# SCO6225 (Secreted protein) in Streptomyces coelicolor

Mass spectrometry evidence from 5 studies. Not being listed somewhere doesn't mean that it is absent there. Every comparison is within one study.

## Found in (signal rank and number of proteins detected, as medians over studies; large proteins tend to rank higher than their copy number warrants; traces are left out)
  cultured cells: #800 of 1600 (3 studies, 750 to 940)

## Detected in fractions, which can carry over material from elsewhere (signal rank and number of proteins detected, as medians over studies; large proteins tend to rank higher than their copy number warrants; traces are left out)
  cultured cells, 70S ribosome fraction: #97 of 380 (1 study)

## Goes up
  70S ribosome fractions from Streptomyces coelicolor A3(2) wblC deletion mutant cells vs 70S ribosome fractions from wild-type Streptomyces coelicolor A3(2) cells | wblC deletion vs wild type, both treated with tetracycline | 2.3× (n=4)

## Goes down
  mycelium of Streptomyces coelicolor M145 from batch fermentations | 41 h vs 29 h after inoculation (after vs before phosphate depletion) | 2.4× (n=3)
  Streptomyces coelicolor colonies grown on SFM agar | strain 2H1A vs wild type | 1.7× (n=3)
  Streptomyces coelicolor colonies grown on SFM agar | strain 8H1B vs wild type | 2.2× (n=3)
  Streptomyces coelicolor A3(2) scbA deletion strains grown on solid 79NG medium | atrA overexpression vs empty vector, both in scbA deletion strain, 27 h | 1.6× (n=3)